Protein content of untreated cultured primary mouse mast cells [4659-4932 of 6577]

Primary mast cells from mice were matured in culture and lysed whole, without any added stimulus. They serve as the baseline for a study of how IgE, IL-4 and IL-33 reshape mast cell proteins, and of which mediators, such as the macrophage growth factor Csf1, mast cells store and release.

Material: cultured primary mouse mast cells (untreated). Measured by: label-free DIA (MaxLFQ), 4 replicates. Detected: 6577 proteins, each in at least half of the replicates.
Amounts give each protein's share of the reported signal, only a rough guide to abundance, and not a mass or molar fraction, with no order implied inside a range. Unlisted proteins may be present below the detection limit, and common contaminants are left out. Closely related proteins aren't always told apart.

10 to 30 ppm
- 0610012G03Rik (RIKEN cDNA 0610012G03 gene)
- 2310022A10Rik (RIKEN cDNA 2310022A10 gene)
- 2410004B18Rik (RIKEN cDNA 2410004B18 gene)
- Abca2 (ATP-binding cassette sub-family A member 2)
- Abcf3 (ATP-binding cassette sub-family F member 3)
- Abhd12 (Lysophosphatidylserine lipase ABHD12)
- Abhd15 (Protein ABHD15)
- Abl2 (Tyrosine-protein kinase ABL2)
- Abt1 (Activator of basal transcription 1)
- Akap1 (A-kinase anchor protein 1, mitochondrial)
- Anapc5 (Anaphase-promoting complex subunit 5)
- Ankrd27 (Ankyrin repeat domain-containing protein 27)
- Appl2 (DCC-interacting protein 13-beta)
- Aqr (RNA helicase aquarius)
- Arhgef28 (Rho guanine nucleotide exchange factor 28)
- Arid3a (AT-rich interactive domain-containing protein 3A)
- Arl6ip4 (ADP-ribosylation factor-like protein 6-interacting protein 4)
- Armh3 (Armadillo-like helical domain-containing protein 3)
- Asxl2 (Putative Polycomb group protein ASXL2)
- Atf7 (Cyclic AMP-dependent transcription factor ATF-7)
- Atn1 (Atrophin-1)
- Atp11b (Phospholipid-transporting ATPase IF)
- Atp8a1 (Phospholipid-transporting ATPase IA)
- Atpaf1 (ATP synthase mitochondrial F1 complex assembly factor 1)
- Atxn3 (Ataxin-3)
- Auh (Methylglutaconyl-CoA hydratase, mitochondrial)
- B3gat3 (Galactosylgalactosylxylosylprotein 3-beta-glucuronosyltransferase 3)
- Bag4 (BAG family molecular chaperone regulator 4)
- Bin3 (Bridging integrator 3)
- Brd1 (Bromodomain-containing protein 1)
- Brd7 (Bromodomain-containing protein 7)
- C2cd2l (Phospholipid transfer protein C2CD2L)
- Caap1 (Caspase activity and apoptosis inhibitor 1)
- Camk1d (Calcium/calmodulin-dependent protein kinase type 1D)
- Ccdc117 (Coiled-coil domain-containing protein 117)
- Ccnk (Cyclin-K)
- Cdan1 (Codanin-1)
- Cdk5rap2 (CDK5 regulatory subunit-associated protein 2)
- Cdkn2aipnl (CDKN2AIP N-terminal-like protein)
- Cep350 (Centrosome-associated protein 350)
- Ciao3 (Cytosolic iron-sulfur assembly component 3)
- Ckap2l (Cytoskeleton-associated protein 2-like)
- Cln5 (Bis(monoacylglycero)phosphate synthase CLN5)
- Cluh (Clustered mitochondria protein homolog)
- Cnot4 (CCR4-NOT transcription complex subunit 4)
- Coprs (Coordinator of PRMT5 and differentiation stimulator)
- Cpsf1 (Cleavage and polyadenylation specificity factor subunit 1)
- Cpt2 (Carnitine O-palmitoyltransferase 2, mitochondrial)
- Cradd (Death domain-containing protein CRADD)
- Ctso (Cathepsin O)
- Ctu1 (Cytoplasmic tRNA 2-thiolation protein 1)
- Cwc22 (Pre-mRNA-splicing factor CWC22 homolog)
- Cyb561a3 (Lysosomal membrane ascorbate-dependent ferrireductase CYB561A3)
- Cyth4 (Cytohesin-4)
- Daam1 (Disheveled-associated activator of morphogenesis 1)
- Dcaf10 (DDB1- and CUL4-associated factor 10)
- Dcakd (Dephospho-CoA kinase domain-containing protein)
- Ddhd2 (Triacylglycerol hydrolase DDHD2)
- Ddx41 (Probable ATP-dependent RNA helicase DDX41)
- Ddx56 (Probable ATP-dependent RNA helicase DDX56)
- Dimt1 (Dimethyladenosine transferase)
- Dnmbp (Dynamin-binding protein)
- Dock7 (Dedicator of cytokinesis protein 7)
- Dot1l (Histone-lysine N-methyltransferase, H3 lysine-79 specific)
- Dph5 (Diphthine methyl ester synthase)
- Dqx1 (ATP-dependent RNA helicase homolog DQX1)
- DSCC1 (Sister chromatid cohesion protein DCC1)
- Dstyk (Dual serine/threonine and tyrosine protein kinase)
- Dtnbp1 (Dysbindin)
- Dtx3 (Probable E3 ubiquitin-protein ligase DTX3)
- Dus3l (tRNA-dihydrouridine(47) synthase [NAD(P)(+)]-like)
- Ebag9 (Receptor-binding cancer antigen expressed on SiSo cells)
- Eif2b2 (Translation initiation factor eIF2B subunit beta)
- Elf4 (ETS-related transcription factor Elf-4)
- Erg (Transcriptional regulator ERG)
- Esf1 (ESF1 homolog)
- Etnk1 (Ethanolamine kinase 1)
- Evi5l (Ecotropic viral integration site 5-like)
- Exosc5 (Exosome complex component RRP46)
- Fam110c (Protein FAM110C)
- Fam114a1 (Protein Noxp20)
- Fam193b (Protein FAM193B)
- Fbn1 (Fibrillin-1)
- Fbxo28 (F-box only protein 28)
- Fbxo3 (F-box only protein 3)
- Fbxo4 (F-box only protein 4)
- Fhip2a (FHF complex subunit HOOK interacting protein 2A)
- Fkbp7 (Peptidyl-prolyl cis-trans isomerase FKBP7)
- Flad1 (FAD synthase)
- Flt3lg (Fms-related tyrosine kinase 3 ligand)
- Fmn1 (Formin-1)
- Fyn (Tyrosine-protein kinase Fyn)
- Galm (Galactose mutarotase)
- Gbp2 (Guanylate-binding protein 2)
- Gdpgp1 (GDP-D-glucose phosphorylase 1)
- Ghdc (GH3 domain-containing protein)
- Gle1 (mRNA export factor GLE1)
- Glt8d1 (Glycosyltransferase 8 domain-containing protein 1)
- Gtf3c5 (General transcription factor 3C polypeptide 5)
- Hars2 (Histidine--tRNA ligase, mitochondrial)
- Hdac2 (Histone deacetylase 2)
- Hdac4 (Histone deacetylase 4)
- Heatr1 (HEAT repeat-containing protein 1)
- Hemk2 (Methyltransferase HEMK2)
- Hps6 (BLOC-2 complex member HPS6)
- Hs6st2 (Heparan-sulfate 6-O-sulfotransferase 2)
- Icam2 (Intercellular adhesion molecule 2)
- Il10rb (Interleukin-10 receptor subunit beta)
- Ing4 (Inhibitor of growth protein 4)
- IntS13 (Integrator complex subunit 13)
- Ints3 (Integrator complex subunit 3)
- Ints6 (Integrator complex subunit 6)
- Irak2 (Interleukin-1 receptor-associated kinase-like 2)
- Isoc1 (Isochorismatase domain-containing protein 1)
- Isoc2a (Isochorismatase domain-containing protein 2A)
- Jmjd6 (Bifunctional arginine demethylase and lysyl-hydroxylase JMJD6)
- Katnb1 (Katanin p80 WD40 repeat-containing subunit B1)
- Kcnq5 (Potassium voltage-gated channel subfamily KQT member 5)
- Kdm2b (Lysine-specific demethylase 2B)
- Kdm6a (Lysine-specific demethylase 6A)
- Kif14 (Kinesin-like protein KIF14)
- Kif20b (Kinesin-like protein KIF20B)
- Kif23 (Kinesin-like protein KIF23)
- Kif2c (Kinesin-like protein KIF2C)
- L3mbtl3 (Lethal(3)malignant brain tumor-like protein 3)
- Lclat1 (Lysocardiolipin acyltransferase 1)
- Lrif1 (Ligand-dependent nuclear receptor-interacting factor 1)
- Ltc4s (Leukotriene C4 synthase)
- Maco1 (Macoilin)
- Man1a1 (Mannosyl-oligosaccharide 1,2-alpha-mannosidase IA)
- Man2c1 (Alpha-mannosidase 2C1)
- Mapre3 (Microtubule-associated protein RP/EB family member 3)
- Mast3 (Microtubule-associated serine/threonine-protein kinase 3)
- Mfsd8 (Major facilitator superfamily domain-containing protein 8)
- Mier1 (Mesoderm induction early response protein 1)
- Mindy3 (Ubiquitin carboxyl-terminal hydrolase MINDY-3)
- Mink1 (Misshapen-like kinase 1)
- Mlycd (Malonyl-CoA decarboxylase, mitochondrial)
- Mocs2 (Molybdopterin synthase sulfur carrier subunit)
- Mocs3 (Adenylyltransferase and sulfurtransferase MOCS3)
- Mpc2 (Mitochondrial pyruvate carrier 2)
- Mrpl1 (Large ribosomal subunit protein uL1m)
- Mrpl15 (Large ribosomal subunit protein uL15m)
- Mrpl16 (Large ribosomal subunit protein uL16m)
- Mrpl22 (Large ribosomal subunit protein uL22m)
- Mrpl37 (Large ribosomal subunit protein mL37)
- Mrpl53 (Large ribosomal subunit protein mL53)
- Mtcl2 (Microtubule cross-linking factor 2)
- Mtif3 (Translation initiation factor IF-3, mitochondrial)
- Nab2 (NGFI-A-binding protein 2)
- Nit1 (Deaminated glutathione amidase)
- Nopchap1 (NOP protein chaperone 1)
- Nup42 (Nucleoporin NUP42)
- Odf2 (Outer dense fiber protein 2)
- Parp9 (Protein mono-ADP-ribosyltransferase PARP9)
- Pbx3 (Pre-B-cell leukemia transcription factor 3)
- Pcyox1 (Prenylcysteine oxidase 1)
- Pcyox1l (Prenylcysteine oxidase 1-like)
- Pdgfa (Platelet-derived growth factor subunit A)
- Pgghg (Protein-glucosylgalactosylhydroxylysine glucosidase)
- Pgpep1 (Pyroglutamyl-peptidase 1)
- Phf8 (Histone lysine demethylase PHF8)
- Pibf1 (Progesterone immunomodulatory-binding factor 1)
- Pilra (Paired immunoglobulin-like type 2 receptor alpha)
- Pitpnm1 (Membrane-associated phosphatidylinositol transfer protein 1)
- Plaat3 (Phospholipase A and acyltransferase 3)
- Plau (Urokinase-type plasminogen activator)
- Plekha5 (Pleckstrin homology domain-containing, family A member 5)
- Plekhh2 (Pleckstrin homology domain-containing family H member 2)
- Plpp6 (Polyisoprenoid diphosphate/phosphate phosphohydrolase PLPP6)
- Plxnd1 (Plexin-D1)
- Pno1 (RNA-binding protein PNO1)
- Pnpt1 (Polyribonucleotide nucleotidyltransferase 1, mitochondrial)
- Poglut1 (Protein O-glucosyltransferase 1)
- Poldip2 (Polymerase delta-interacting protein 2)
- Pole4 (DNA polymerase epsilon subunit 4)
- Prkdc (DNA-dependent protein kinase catalytic subunit)
- Prrc2b (Protein PRRC2B)
- Psd3 (PH and SEC7 domain-containing protein 3)
- Pten (Phosphatidylinositol 3,4,5-trisphosphate 3-phosphatase and dual-specificity protein phosphatase PTEN)
- Ptpn4 (Tyrosine-protein phosphatase non-receptor type 4)
- Pwwp2a (PWWP domain-containing protein 2A)
- Q9D937 (Uncharacterized protein C11orf98 homolog)
- Rassf1 (Ras association domain-containing protein 1)
- Rc3h1 (Roquin-1)
- Rdh13 (Retinol dehydrogenase 13)
- Rhoh (Rho-related GTP-binding protein RhoH)
- Rilpl1 (RILP-like protein 1)
- Riox1 (Ribosomal oxygenase 1)
- Riox2 (Ribosomal oxygenase 2)
- Rps19bp1 (Active regulator of SIRT1)
- Rptor (Regulatory-associated protein of mTOR)
- Rtf2 (Replication termination factor 2)
- Rusc2 (AP-4 complex accessory subunit RUSC2)
- Rusf1 (RUS family member 1)
- Samd4b (Protein Smaug homolog 2)
- Scaper (S phase cyclin A-associated protein in the ER)
- Scrn3 (Secernin-3)
- Serpini1 (Neuroserpin)
- Sfswap (Splicing factor, suppressor of white-apricot homolog)
- Sft2d3 (Vesicle transport protein SFT2C)
- Shoc2 (Leucine-rich repeat protein SHOC-2)
- Sigirr (Single Ig IL-1-related receptor)
- Sik3 (Serine/threonine-protein kinase SIK3)
- Sirt3 (NAD-dependent protein deacetylase sirtuin-3)
- Sirt7 (NAD-dependent protein deacetylase sirtuin-7)
- Skap1 (Src kinase-associated phosphoprotein 1)
- Ski (Ski oncogene)
- Skic2 (Superkiller complex protein 2)
- Skic3 (Superkiller complex protein 3)
- Sla (Src-like-adapter)
- Slc17a5 (Sialin)
- Slc35a4 (Probable UDP-sugar transporter protein SLC35A4)
- Slu7 (Pre-mRNA-splicing factor SLU7)
- Smc6 (Structural maintenance of chromosomes protein 6)
- Smpd4 (Sphingomyelin phosphodiesterase 4)
- Snrpc (U1 small nuclear ribonucleoprotein C)
- Spats2 (Spermatogenesis-associated serine-rich protein 2)
- Spen (Msx2-interacting protein)
- Spi1 (Transcription factor PU.1)
- Spns3 (Protein spinster homolog 3)
- Spry2 (Protein sprouty homolog 2)
- Spty2d1 (Protein SPT2 homolog)
- Srbd1 (S1 RNA-binding domain-containing protein 1)
- Srek1 (Splicing regulatory glutamine/lysine-rich protein 1)
- Stag1 (Cohesin subunit SA-1)
- Stard13 (StAR-related lipid transfer protein 13)
- Stn1 (CST complex subunit STN1)
- Stx17 (Syntaxin-17)
- Stx5 (Syntaxin-5)
- Surf2 (Surfeit locus protein 2)
- Tada3 (Transcriptional adapter 3)
- Taf8 (Transcription initiation factor TFIID subunit 8)
- Tax1bp3 (Tax1-binding protein 3)
- Tbl1xr1 (F-box-like/WD repeat-containing protein TBL1XR1)
- Tepsin (AP-4 complex accessory subunit Tepsin)
- Themis2 (Protein THEMIS2)
- Tigd2 (Tigger transposable element-derived protein 2)
- Tmcc3 (Transmembrane and coiled-coil domain protein 3)
- Tmem120a (Transmembrane protein 120A)
- Tmem131 (Transmembrane protein 131)
- Tmem209 (Transmembrane protein 209)
- Tmem63b (Mechanosensitive cation channel TMEM63B)
- Tmsb10 (Thymosin beta-10)
- Toe1 (Target of EGR1 protein 1)
- Tprn (Taperin)
- Traf5 (TNF receptor-associated factor 5)
- Trappc14 (Trafficking protein particle complex subunit 14)
- Trim26 (Tripartite motif-containing protein 26)
- Trim65 (E3 ubiquitin-protein ligase TRIM65)
- Tssc4 (U5 small nuclear ribonucleoprotein TSSC4)
- Tulp3 (Tubby-related protein 3)
- Txlng (Gamma-taxilin)
- Ube2d1 (Ubiquitin-conjugating enzyme E2 D1)
- Ubr3 (E3 ubiquitin-protein ligase UBR3)
- Uevld (Ubiquitin-conjugating enzyme E2 variant 3)
- Ugdh (UDP-glucose 6-dehydrogenase)
- Upf2 (Regulator of nonsense transcripts 2)
- Uprt (Uracil phosphoribosyltransferase homolog)
- Vamp4 (Vesicle-associated membrane protein 4)
- Vhl (von Hippel-Lindau disease tumor suppressor)
- Vps52 (Vacuolar protein sorting-associated protein 52 homolog)
- Vrk3 (Serine/threonine-protein kinase VRK3)
- Wdfy1 (WD repeat and FYVE domain-containing protein 1)
- Wdr11 (WD repeat-containing protein 11)
- Wdr13 (WD repeat-containing protein 13)
- Wdr43 (WD repeat-containing protein 43)
- Wdr62 (WD repeat-containing protein 62)
- Wdr83 (WD repeat domain-containing protein 83)
- Wipi1 (WD repeat domain phosphoinositide-interacting protein 1)
- Wnk2 (Serine/threonine-protein kinase WNK2)
- Wwox (WW domain-containing oxidoreductase)
- Zcchc17 (Zinc finger CCHC domain-containing protein 17)
- Znf687 (Zinc finger protein 687)